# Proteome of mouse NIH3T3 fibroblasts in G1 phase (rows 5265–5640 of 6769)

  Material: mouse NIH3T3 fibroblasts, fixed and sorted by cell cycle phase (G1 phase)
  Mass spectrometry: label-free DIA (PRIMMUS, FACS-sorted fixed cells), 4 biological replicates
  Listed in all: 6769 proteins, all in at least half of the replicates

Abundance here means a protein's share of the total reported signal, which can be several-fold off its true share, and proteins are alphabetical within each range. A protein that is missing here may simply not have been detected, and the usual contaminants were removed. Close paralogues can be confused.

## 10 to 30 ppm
  Acd (Adrenocortical dysplasia protein) [Q5EE38]
  Acot8 (Acyl-coenzyme A thioesterase 8) [P58137]
  Actn2 (Alpha-actinin-2) [Q9JI91]
  Adamts1 (A disintegrin and metalloproteinase with thrombospondin motifs 1) [P97857]
  Ahdc1 (Transcription factor Gibbin) [Q6PAL7]
  Aifm2 (Ferroptosis suppressor protein 1) [Q8BUE4]
  Alkbh7 (Alpha-ketoglutarate-dependent dioxygenase alkB homolog 7, mitochondrial) [Q9D6Z0]
  Ankh (Mineralization regulator ANKH) [Q9JHZ2]
  Arhgap21 (Rho GTPase-activating protein 21) [Q6DFV3]
  Arhgap28 (Rho GTPase-activating protein 28) [Q8BN58]
  Atf6b (Cyclic AMP-dependent transcription factor ATF-6 beta) [O35451]
  Atxn3 (Ataxin-3) [Q9CVD2]
  Brat1 (Integrator complex assembly factor BRAT1) [Q8C3R1]
  Brms1l (Breast cancer metastasis-suppressor 1-like protein) [Q3U1T3]
  Brwd1 (Bromodomain and WD repeat-containing protein 1) [Q921C3]
  Carmil2 (Capping protein, Arp2/3 and myosin-I linker protein 2) [Q3V3V9]
  Ccdc186 (Coiled-coil domain-containing protein 186) [Q8C9S4]
  Ccdc50 (Coiled-coil domain-containing protein 50) [Q810U5]
  Cfap418 (Cilia- and flagella-associated protein 418) [Q3UJP5]
  Clk1 (Dual specificity protein kinase CLK1) [P22518]
  Cmtr2 (Cap-specific mRNA (nucleoside-2'-O-)-methyltransferase 2) [Q8BWQ4]
  Dctpp1 (dCTP pyrophosphatase 1) [Q9QY93]
  Dgcr8 (Microprocessor complex subunit DGCR8) [Q9EQM6]
  Dnajc5 (DnaJ homolog subfamily C member 5) [P60904]
  Dnmbp (Dynamin-binding protein) [Q6TXD4]
  Dnmt3b (DNA (cytosine-5)-methyltransferase 3B) [O88509]
  Dusp14 (Dual specificity protein phosphatase 14) [Q9JLY7]
  Dync2i1 (Cytoplasmic dynein 2 intermediate chain 1) [Q8C761]
  Efcab14 (EF-hand calcium-binding domain-containing protein 14) [Q8BGQ6]
  Emilin2 (EMILIN-2) [Q8K482]
  Fam118a (Protein FAM118A) [Q91YN1]
  Fam20b (Glycosaminoglycan xylosylkinase) [Q8VCS3]
  Fem1b (Protein fem-1 homolog B) [Q9Z2G0]
  Firrm (FIGNL1-interacting regulator of recombination and mitosis) [Q3TQQ9]
  Fndc3a (Fibronectin type-III domain-containing protein 3A) [Q8BX90]
  Foxj3 (Forkhead box protein J3) [Q8BUR3]
  Furin (Furin) [P23188]
  Galm (Galactose mutarotase) [Q8K157]
  Glt8d1 (Glycosyltransferase 8 domain-containing protein 1) [Q6NSU3]
  Gnpda2 (Glucosamine-6-phosphate deaminase 2) [Q9CRC9]
  Golm2 (Protein GOLM2) [Q6P2L7]
  Gorab (RAB6-interacting golgin) [Q8BRM2]
  Gpat4 (Glycerol-3-phosphate acyltransferase 4) [Q8K2C8]
  Guf1 (Translation factor Guf1, mitochondrial) [Q8C3X4]
  H3-5 (Histone H3.3C) [P02301]
  Hmbox1 (Homeobox-containing protein 1) [Q8BJA3]
  Ing3 (Inhibitor of growth protein 3) [Q8VEK6]
  Kiaa2013 (Uncharacterized protein KIAA2013) [Q91X21]
  Kif14 (Kinesin-like protein KIF14) [L0N7N1]
  Kif16b (Kinesin-like protein KIF16B) [B1AVY7]
  Kifap3 (Kinesin-associated protein 3) [P70188]
  Klf3 (Krueppel-like factor 3) [Q60980]
  Klhdc2 (Kelch domain-containing protein 2) [Q4G5Y1]
  Lyplal1 (Lysophospholipase-like protein 1) [Q3UFF7]
  Mea1 (Male-enhanced antigen 1) [Q64327]
  Med18 (Mediator of RNA polymerase II transcription subunit 18) [Q9CZ82]
  Med20 (Mediator of RNA polymerase II transcription subunit 20) [Q9R0X0]
  Mindy1 (Ubiquitin carboxyl-terminal hydrolase MINDY-1) [Q76LS9]
  Mipep (Mitochondrial intermediate peptidase) [A6H611]
  Mocs1 (Molybdenum cofactor biosynthesis protein 1) [Q5RKZ7]
  Mterf4 (Transcription termination factor 4, mitochondrial) [Q8BVN4]
  Mtfr1l (Mitochondrial fission regulator 1-like) [Q9CWE0]
  Myo6 (Unconventional myosin-VI) [Q64331]
  Myo7a (Unconventional myosin-VIIa) [P97479]
  Nab1 (NGFI-A-binding protein 1) [Q61122]
  Ndufaf5 (Arginine-hydroxylase NDUFAF5, mitochondrial) [A2APY7]
  Nek6 (Serine/threonine-protein kinase Nek6) [Q9ES70]
  Nfil3 (Nuclear factor interleukin-3-regulated protein) [O08750]
  Nme4 (Nucleoside diphosphate kinase, mitochondrial) [Q9WV84]
  Npc1 (NPC intracellular cholesterol transporter 1) [O35604]
  Nr2c1 (Nuclear receptor subfamily 2 group C member 1) [Q505F1]
  Nxt1 (NTF2-related export protein 1) [Q9QZV9]
  Paat (ATPase PAAT) [Q9D2Q3]
  Pag1 (Phosphoprotein associated with glycosphingolipid-enriched microdomains 1) [Q3U1F9]
  Pald1 (Paladin) [P70261]
  Pi4kb (Phosphatidylinositol 4-kinase beta) [Q8BKC8]
  Pign (GPI ethanolamine phosphate transferase 1) [Q9R1S3]
  Pip4p2 (Type 2 phosphatidylinositol 4,5-bisphosphate 4-phosphatase) [Q9CZX7]
  Pms2 (Mismatch repair endonuclease PMS2) [P54279]
  Prc1 (Protein regulator of cytokinesis 1) [Q99K43]
  Prkd3 (Serine/threonine-protein kinase D3) [Q8K1Y2]
  Prkx (cAMP-dependent protein kinase catalytic subunit PRKX) [Q922R0]
  Pstpip1 (Proline-serine-threonine phosphatase-interacting protein 1) [P97814]
  Ptgr2 (Prostaglandin reductase 2) [Q8VDQ1]
  Rabgap1l (Rab GTPase-activating protein 1-like) [A6H6A9]
  Rad51 (DNA repair protein RAD51 homolog 1) [Q08297]
  Ralgapa1 (Ral GTPase-activating protein subunit alpha-1) [Q6GYP7]
  Rbm15b (Putative RNA-binding protein 15B) [Q6PHZ5]
  Reep3 (Receptor expression-enhancing protein 3) [Q99KK1]
  Rnf31 (E3 ubiquitin-protein ligase RNF31) [Q924T7]
  Rpia (Ribose-5-phosphate isomerase) [P47968]
  Serpinb8 (Serpin B8) [O08800]
  Sgf29 (SAGA-associated factor 29) [Q9DA08]
  Slc25a16 (Solute carrier family 25 member 16) [Q8C0K5]
  Slc30a6 (Zinc transporter 6) [Q8BJM5]
  Smarca2 (SWI/SNF-related matrix-associated actin-dependent regulator of chromatin subfamily A member 2) [Q6DIC0]
  Stard4 (StAR-related lipid transfer protein 4) [Q99JV5]
  Stat2 (Signal transducer and activator of transcription 2) [Q9WVL2]
  Stk17b (Serine/threonine-protein kinase 17B) [Q8BG48]
  Tasor (Protein TASOR) [Q69ZR9]
  Tasor2 (Protein TASOR 2) [Q5DTT3]
  Tbpl1 (TATA box-binding protein-like 1) [P62340]
  Tdp1 (Tyrosyl-DNA phosphodiesterase 1) [Q8BJ37]
  Tex15 (Testis-expressed protein 15) [F8VPN2]
  Tex2 (Testis-expressed protein 2) [Q6ZPJ0]
  Tinagl1 (Tubulointerstitial nephritis antigen-like) [Q99JR5]
  Trabd (TraB domain-containing protein) [Q99JY4]
  Trappc6a (Trafficking protein particle complex subunit 6A) [Q78XR0]
  Trmt11 (tRNA (guanine(10)-N(2))-methyltransferase TRMT11) [Q9CWH5]
  Tusc3 (Dolichyl-diphosphooligosaccharide--protein glycosyltransferase subunit TUSC3) [Q8BTV1]
  Tut4 (Terminal uridylyltransferase 4) [B2RX14]
  Tyw3 (tRNA wybutosine-synthesizing protein 3 homolog) [Q8BSA9]
  Ubn2 (Ubinuclein-2) [Q80WC1]
  Vamp4 (Vesicle-associated membrane protein 4) [O70480]
  Wdfy3 (WD repeat and FYVE domain-containing protein 3) [Q6VNB8]
  Wrap53 (Telomerase Cajal body protein 1) [Q8VC51]
  Xxylt1 (Xyloside xylosyltransferase 1) [Q3U4G3]
  Zdhhc13 (Palmitoyltransferase ZDHHC13) [Q9CWU2]
  Znf516 (Zinc finger protein 516) [Q7TSH3]
  Znf532 (Zinc finger protein 532) [Q6NXK2]
  Znf609 (Zinc finger protein 609) [Q8BZ47]

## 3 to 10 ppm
  Abhd10 (Palmitoyl-protein thioesterase ABHD10, mitochondrial) [Q6PE15]
  Abhd6 (Monoacylglycerol lipase ABHD6) [Q8R2Y0]
  Actr5 (Actin-related protein 5) [Q80US4]
  Adnp2 (Activity-dependent neuroprotector homeobox protein 2) [Q8CHC8]
  Aebp2 (Zinc finger protein AEBP2) [Q9Z248]
  Afg2b (ATPase family gene 2 protein homolog B) [A0A7N9VSG0]
  Ak5 (Adenylate kinase isoenzyme 5) [Q920P5]
  Ankrd49 (Ankyrin repeat domain-containing protein 49) [Q8VE42]
  Ankzf1 (tRNA endonuclease ANKZF1) [Q80UU1]
  Anpep (Aminopeptidase N) [P97449]
  Arfrp1 (ADP-ribosylation factor-related protein 1) [Q8BXL7]
  Arhgap23 (Rho GTPase-activating protein 23) [Q69ZH9]
  Arhgap32 (Rho GTPase-activating protein 32) [Q811P8]
  Arid5b (AT-rich interactive domain-containing protein 5B) [Q8BM75]
  Arl15 (ADP-ribosylation factor-like protein 15) [Q8BGR6]
  Armc9 (LisH domain-containing protein ARMC9) [Q9D2I5]
  Armcx2 (Armadillo repeat-containing X-linked protein 2) [Q6A058]
  Arrb2 (Beta-arrestin-2) [Q91YI4]
  Atg5 (Autophagy protein 5) [Q99J83]
  Atp6ap2 (Renin receptor) [Q9CYN9]
  Atp7a (Copper-transporting ATPase 1) [Q64430]
  Aurkb (Aurora kinase B) [O70126]
  B3galt6 (Beta-1,3-galactosyltransferase 6) [Q91Z92]
  Bckdhb (2-oxoisovalerate dehydrogenase subunit beta, mitochondrial) [Q6P3A8]
  Bcl7a (B-cell CLL/lymphoma 7 protein family member A) [Q9CXE2]
  Bend3 (BEN domain-containing protein 3) [Q6PAL0]
  Bicc1 (Protein bicaudal C homolog 1) [Q99MQ1]
  Braf (Serine/threonine-protein kinase B-raf) [P28028]
  Camkk2 (Calcium/calmodulin-dependent protein kinase kinase 2) [Q8C078]
  Camsap2 (Calmodulin-regulated spectrin-associated protein 2) [Q8C1B1]
  Caskin2 (Caskin-2) [Q8VHK1]
  Cbx2 (Chromobox protein homolog 2) [P30658]
  Ccdc167 (Coiled-coil domain-containing protein 167) [Q9D162]
  Ccnt2 (Cyclin-T2) [Q7TQK0]
  Cd151 (CD151 antigen) [O35566]
  Cd1d1 (Antigen-presenting glycoprotein CD1d1) [P11609]
  Cdc37l1 (Hsp90 co-chaperone Cdc37-like 1) [Q9CZP7]
  Cdk5rap2 (CDK5 regulatory subunit-associated protein 2) [Q8K389]
  Cenpc (Centromere protein C) [P49452]
  Cenpq (Centromere protein Q) [Q9CPQ5]
  Cenpv (Centromere protein V) [Q9CXS4]
  Cep170b (Centrosomal protein of 170 kDa protein B) [Q80U49]
  Cep43 (Centrosomal protein 43) [Q66JX5]
  Cep85 (Centrosomal protein of 85 kDa) [Q8BMK0]
  Cgnl1 (Cingulin-like protein 1) [Q6AW69]
  Ciao3 (Cytosolic iron-sulfur assembly component 3) [Q7TMW6]
  Cobl (Protein cordon-bleu) [Q5NBX1]
  Coq7 (NADPH-dependent 3-demethoxyubiquinone 3-hydroxylase, mitochondrial) [P97478]
  Cpe (Carboxypeptidase E) [Q00493]
  Cradd (Death domain-containing protein CRADD) [O88843]
  Crat (Carnitine O-acetyltransferase) [P47934]
  Ctnnal1 (Alpha-catulin) [O88327]
  D2hgdh (D-2-hydroxyglutarate dehydrogenase, mitochondrial) [Q8CIM3]
  Dab2ip (Disabled homolog 2-interacting protein) [Q3UHC7]
  Def6 (Differentially expressed in FDCP 6) [Q8C2K1]
  Dhps (Deoxyhypusine synthase) [Q3TXU5]
  Dhx57 (Putative ATP-dependent RNA helicase DHX57) [Q6P5D3]
  Dna2 (DNA replication ATP-dependent helicase/nuclease DNA2) [Q6ZQJ5]
  Dock6 (Dedicator of cytokinesis protein 6) [Q8VDR9]
  Drosha (Ribonuclease 3) [Q5HZJ0]
  Dus2 (tRNA-dihydrouridine(20) synthase [NAD(P)+]-like) [Q9D7B1]
  Dusp12 (Dual specificity protein phosphatase 12) [Q9D0T2]
  Eapp (E2F-associated phosphoprotein) [Q5BU09]
  Ears2 (Nondiscriminating glutamyl-tRNA synthetase EARS2, mitochondrial) [Q9CXJ1]
  Ect2 (Protein ECT2) [Q07139]
  Elf2 (ETS-related transcription factor Elf-2) [Q9JHC9]
  Emilin1 (EMILIN-1) [Q99K41]
  Ercc4 (DNA repair endonuclease XPF) [Q9QZD4]
  Evl (Ena/VASP-like protein) [P70429]
  Exd2 (Exonuclease 3'-5' domain-containing protein 2) [Q8VEG4]
  Fastkd2 (FAST kinase domain-containing protein 2, mitochondrial) [Q922E6]
  Fat4 (Protocadherin Fat 4) [Q2PZL6]
  Fbxl6 (F-box/LRR-repeat protein 6) [Q9QXW0]
  Fignl1 (Fidgetin-like protein 1) [Q8BPY9]
  Fiz1 (Flt3-interacting zinc finger protein 1) [Q9WTJ4]
  Fut11 (GDP-fucose protein O-fucosyltransferase 4) [Q8BHC9]
  Fv1 (Friend virus susceptibility protein 1) [P70213]
  Gemin8 (Gem-associated protein 8) [Q8BHE1]
  Gfpt2 (Glutamine--fructose-6-phosphate aminotransferase [isomerizing] 2) [Q9Z2Z9]
  Gga3 (ADP-ribosylation factor-binding protein GGA3) [Q8BMI3]
  Ggta1 (N-acetyllactosaminide alpha-1,3-galactosyltransferase) [P23336]
  Gnb4 (Guanine nucleotide-binding protein subunit beta-4) [P29387]
  Gnpat (Dihydroxyacetone phosphate acyltransferase) [P98192]
  Gpatch2 (G patch domain-containing protein 2) [Q7TQC7]
  Gpbp1 (Vasculin) [Q6NXH3]
  Gprin3 (G protein-regulated inducer of neurite outgrowth 3) [Q8BWS5]
  Gramd1a (Protein Aster-A) [Q8VEF1]
  Grk6 (G protein-coupled receptor kinase 6) [O70293]
  Gse1 (Genetic suppressor element 1) [Q3U3C9]
  Gtf2h1 (General transcription factor IIH subunit 1) [Q9DBA9]
  Gtf2h4 (General transcription factor IIH subunit 4) [O70422]
  Hdhd5 (Haloacid dehalogenase-like hydrolase domain-containing 5) [Q91WM2]
  Helz (Probable helicase with zinc finger domain) [Q6DFV5]
  Hscb (Iron-sulfur cluster co-chaperone protein HscB) [Q8K3A0]
  Ift20 (Intraflagellar transport protein 20 homolog) [Q61025]
  Il1r1 (Interleukin-1 receptor type 1) [P13504]
  Ino80 (Chromatin-remodeling ATPase INO80) [Q6ZPV2]
  Itgb1bp1 (Integrin beta-1-binding protein 1) [O35671]
  Itgb5 (Integrin beta-5) [O70309]
  Itpk1 (Inositol-tetrakisphosphate 1-kinase) [Q8BYN3]
  Kctd5 (BTB/POZ domain-containing protein KCTD5) [Q8VC57]
  Kdm3a (Lysine-specific demethylase 3A) [Q6PCM1]
  Kiaa0319l (Dyslexia-associated protein KIAA0319-like protein) [Q8K135]
  Kif20a (Kinesin-like protein KIF20A) [P97329]
  Klf13 (Krueppel-like factor 13) [Q9JJZ6]
  Klhl7 (Kelch-like protein 7) [Q8BUL5]
  Kmt2b (Histone-lysine N-methyltransferase 2B) [O08550]
  Krit1 (Krev interaction trapped protein 1) [Q6S5J6]
  Ksr1 (Kinase suppressor of Ras 1) [Q61097]
  Leng1 (Leukocyte receptor cluster member 1 homolog) [Q9DB98]
  Lig4 (DNA ligase 4) [Q8BTF7]
  Limk2 (LIM domain kinase 2) [O54785]
  Loxl3 (Lysyl oxidase homolog 3) [Q9Z175]
  Lrrc14 (Leucine-rich repeat-containing protein 14) [Q8VC16]
  Lsm11 (U7 snRNA-associated Sm-like protein LSm11) [Q8BUV6]
  Ltbp1 (Latent-transforming growth factor beta-binding protein 1) [Q8CG19]
  Mapk8 (Mitogen-activated protein kinase 8) [Q91Y86]
  Mcee (Methylmalonyl-CoA epimerase, mitochondrial) [Q9D1I5]
  Meak7 (MTOR-associated protein MEAK7) [Q8K0P3]
  Med11 (Mediator of RNA polymerase II transcription subunit 11) [Q9D8C6]
  Mettl9 (Protein-L-histidine N-pros-methyltransferase) [Q9EPL4]
  Mgme1 (Mitochondrial genome maintenance exonuclease 1) [Q9CXC3]
  Mief1 (Mitochondrial dynamics protein MID51) [Q8BGV8]
  Mllt3 (Protein AF-9) [A2AM29]
  Mnd1 (Meiotic nuclear division protein 1 homolog) [Q8K396]
  Mpp7 (MAGUK p55 subfamily member 7) [Q8BVD5]
  Mrpl35 (Large ribosomal subunit protein bL35m) [Q9CQL6]
  Mtmr12 (Myotubularin-related protein 12) [Q80TA6]
  Mtr (Methionine synthase) [A6H5Y3]
  Mtrf1l (Peptide chain release factor 1-like, mitochondrial) [Q8BJU9]
  Mttp (Microsomal triglyceride transfer protein large subunit) [O08601]
  Myo10 (Unconventional myosin-X) [F8VQB6]
  Nckipsd (NCK-interacting protein with SH3 domain) [Q9ESJ4]
  Ncoa6 (Nuclear receptor coactivator 6) [Q9JL19]
  Nectin1 (Nectin-1) [Q9JKF6]
  Neo1 (Neogenin) [P97798]
  Nepro (Nucleolus and neural progenitor protein) [Q8R2U2]
  Nfatc2 (Nuclear factor of activated T-cells, cytoplasmic 2) [Q60591]
  Nfx1 (Transcriptional repressor NF-X1) [B1AY10]
  Nmnat1 (Nicotinamide/nicotinic acid mononucleotide adenylyltransferase 1) [Q9EPA7]
  Nptxr (Neuronal pentraxin receptor) [Q99J85]
  Nsrp1 (Nuclear speckle splicing regulatory protein 1) [Q5NCR9]
  Ntpcr (Cancer-related nucleoside-triphosphatase homolog) [Q9CQA9]
  Ocrl (Inositol polyphosphate 5-phosphatase OCRL) [Q6NVF0]
  Pafah2 (Platelet-activating factor acetylhydrolase 2, cytoplasmic) [Q8VDG7]
  Pank3 (Pantothenate kinase 3) [Q8R2W9]
  Papolg (Poly(A) polymerase gamma) [Q6PCL9]
  Paxip1 (PAX-interacting protein 1) [Q6NZQ4]
  Pbx2 (Pre-B-cell leukemia transcription factor 2) [O35984]
  Pdpr (Pyruvate dehydrogenase phosphatase regulatory subunit, mitochondrial) [Q7TSQ8]
  Pdss2 (All trans-polyprenyl-diphosphate synthase PDSS2) [Q33DR3]
  Pex3 (Peroxisomal biogenesis factor 3) [Q9QXY9]
  Pfkfb2 (6-phosphofructo-2-kinase/fructose-2,6-bisphosphatase 2) [P70265]
  Phc1 (Polyhomeotic-like protein 1) [Q64028]
  Phrf1 (PHD and RING finger domain-containing protein 1) [A6H619]
  Pi4k2b (Phosphatidylinositol 4-kinase type 2-beta) [Q8CBQ5]
  Pik3ca (Phosphatidylinositol 4,5-bisphosphate 3-kinase catalytic subunit alpha isoform) [P42337]
  Pik3cb (Phosphatidylinositol 4,5-bisphosphate 3-kinase catalytic subunit beta isoform) [Q8BTI9]
  Plekhf2 (Pleckstrin homology domain-containing family F member 2) [Q91WB4]
  Polk (DNA polymerase kappa) [Q9QUG2]
  Polr3b (DNA-directed RNA polymerase III subunit RPC2) [P59470]
  Polr3d (DNA-directed RNA polymerase III subunit RPC4) [Q91WD1]
  Prkdc (DNA-dependent protein kinase catalytic subunit) [P97313]
  Prmt6 (Protein arginine N-methyltransferase 6) [Q6NZB1]
  Ptcd1 (Pentatricopeptide repeat-containing protein 1, mitochondrial) [Q8C2E4]
  Ptpre (Receptor-type tyrosine-protein phosphatase epsilon) [P49446]
  Pwwp3a (PWWP domain-containing DNA repair factor 3A) [Q6DID5]
  Q5XFZ0 (UPF0711 protein C18orf21 homolog)
  R3hcc1 (R3H and coiled-coil domain-containing protein 1) [Q8BSI6]
  R3hdm4 (R3H domain-containing protein 4) [Q4VBF2]
  Rab11fip1 (Rab11 family-interacting protein 1) [Q9D620]
  Rab27a (Ras-related protein Rab-27A) [Q9ERI2]
  Rab27b (Ras-related protein Rab-27B) [Q99P58]
  Rab3c (Ras-related protein Rab-3C) [P62823]
  Rabac1 (Prenylated Rab acceptor protein 1) [Q9Z0S9]
  Rad54l2 (Helicase ARIP4) [Q99NG0]
  Ramac (RNA guanine-N7 methyltransferase activating subunit) [Q9CQY2]
  Rb1 (Retinoblastoma-associated protein) [P13405]
  Rbis (Ribosomal biogenesis factor) [Q0VG62]
  Rbmx2 (RNA-binding motif protein, X-linked 2) [Q8R0F5]
  Rdh13 (Retinol dehydrogenase 13) [Q8CEE7]
  Recql4 (ATP-dependent DNA helicase Q4) [Q75NR7]
  Rere (Arginine-glutamic acid dipeptide repeats protein) [Q80TZ9]
  Rest (RE1-silencing transcription factor) [Q8VIG1]
  Rgl3 (Ral guanine nucleotide dissociation stimulator-like 3) [Q3UYI5]
  Rhbdf1 (Inactive rhomboid protein 1) [Q6PIX5]
  Ring1 (E3 ubiquitin-protein ligase RING1) [O35730]
  Ripk2 (Receptor-interacting serine/threonine-protein kinase 2) [P58801]
  Rlim (E3 ubiquitin-protein ligase RLIM) [Q9WTV7]
  Rmc1 (Regulator of MON1-CCZ1 complex) [Q8VC42]
  Rmnd5a (E3 ubiquitin-protein ligase RMND5A) [Q80YQ8]
  Rnpc3 (RNA-binding region-containing protein 3) [Q3UZ01]
  Rp2 (Protein XRP2) [Q9EPK2]
  Rpp14 (Ribonuclease P protein subunit p14) [Q9CQH8]
  Rpp40 (Ribonuclease P protein subunit p40) [Q8R1F9]
  Rsbn1 (Lysine-specific demethylase 9) [Q80T69]
  Scamp2 (Secretory carrier-associated membrane protein 2) [Q9ERN0]
  Sema4b (Semaphorin-4B) [Q62179]
  Sesn1 (Sestrin-1) [P58006]
  Sharpin (Sharpin) [Q91WA6]
  Shkbp1 (SH3KBP1-binding protein 1) [Q6P7W2]
  Sirt1 (NAD-dependent protein deacetylase sirtuin-1) [Q923E4]
  Siva1 (Apoptosis regulatory protein Siva) [O54926]
  Slc25a32 (Solute carrier family 25 member 32) [Q8BMG8]
  Slc30a5 (Proton-coupled zinc antiporter SLC30A5) [Q8R4H9]
  Slc35f6 (Solute carrier family 35 member F6) [Q8VE96]
  Smg9 (Nonsense-mediated mRNA decay factor SMG9) [Q9DB90]
  Smurf2 (E3 ubiquitin-protein ligase SMURF2) [A2A5Z6]
  Snrnp35 (U11/U12 small nuclear ribonucleoprotein 35 kDa protein) [Q9D384]
  Spg11 (Spatacsin) [Q3UHA3]
  Spry4 (Protein sprouty homolog 4) [Q9WTP2]
  Stk38l (Serine/threonine-protein kinase 38-like) [Q7TSE6]
  Stx16 (Syntaxin-16) [Q8BVI5]
  Stxbp4 (Syntaxin-binding protein 4) [Q9WV89]
  Taf5l (TAF5-like RNA polymerase II p300/CBP-associated factor-associated factor 65 kDa subunit 5L) [Q91WQ5]
  Taf6 (Transcription initiation factor TFIID subunit 6) [Q62311]
  Tdp2 (Tyrosyl-DNA phosphodiesterase 2) [Q9JJX7]
  Ten1 (CST complex subunit TEN1) [Q9D7K2]
  Tmed3 (Transmembrane emp24 domain-containing protein 3) [Q78IS1]
  Tmem192 (Transmembrane protein 192) [Q9CXT7]
  Tmem237 (Transmembrane protein 237) [Q3V0J1]
  Tmem259 (Membralin) [Q8CIV2]
  Trim27 (Zinc finger protein RFP) [Q62158]
  Tsen54 (tRNA-splicing endonuclease subunit Sen54) [Q8C2A2]
  Tspyl1 (Testis-specific Y-encoded-like protein 1) [O88852]
  Ttc14 (Tetratricopeptide repeat protein 14) [Q9CSP9]
  Ttc21b (Tetratricopeptide repeat protein 21B) [Q0HA38]
  Ttc39c (Tetratricopeptide repeat protein 39C) [Q8VE09]
  Tubb4a (Tubulin beta-4A chain) [Q9D6F9]
  Tube1 (Tubulin epsilon chain) [Q9D6T1]
  Txlng (Gamma-taxilin) [Q8BHN1]
  Ube2f (NEDD8-conjugating enzyme UBE2F) [Q9CY34]
  Ube2j2 (Ubiquitin-conjugating enzyme E2 J2) [Q6P073]
  Ube2l6 (Ubiquitin/ISG15-conjugating enzyme E2 L6) [Q9QZU9]
  Unk (RING finger protein unkempt homolog) [Q8BL48]
  Upp1 (Uridine phosphorylase 1) [P52624]
  Urgcp (Up-regulator of cell proliferation) [Q5NCI0]
  Usf2 (Upstream stimulatory factor 2) [Q64705]
  Usp40 (Ubiquitin carboxyl-terminal hydrolase 40) [Q8BWR4]
  Usp42 (Ubiquitin carboxyl-terminal hydrolase 42) [B2RQC2]
  Vps37a (Vacuolar protein sorting-associated protein 37A) [Q8CHS8]
  Vrk3 (Serine/threonine-protein kinase VRK3) [Q8K3G5]
  Wdr73 (Integrator complex assembly factor WDR73) [Q9CWR1]
  Wwp2 (NEDD4-like E3 ubiquitin-protein ligase WWP2) [Q9DBH0]
  Yipf4 (Protein YIPF4) [Q8C407]
  Zbtb1 (Zinc finger and BTB domain-containing protein 1) [Q91VL9]
  Zbtb7a (Zinc finger and BTB domain-containing protein 7A) [O88939]
  Zcchc2 (Zinc finger CCHC domain-containing protein 2) [Q69ZB8]
  Zeb1 (Zinc finger E-box-binding homeobox 1) [Q64318]
  Zfand2b (AN1-type zinc finger protein 2B) [Q91X58]
  Zfpl1 (Zinc finger protein-like 1) [Q9DB43]
  Zfyve19 (Abscission/NoCut checkpoint regulator) [Q9DAZ9]
  Znf106 (Zinc finger protein 106) [O88466]
  Znf280d (Zinc finger protein 280D) [Q68FE8]
  Znf687 (Zinc finger protein 687) [Q9D2D7]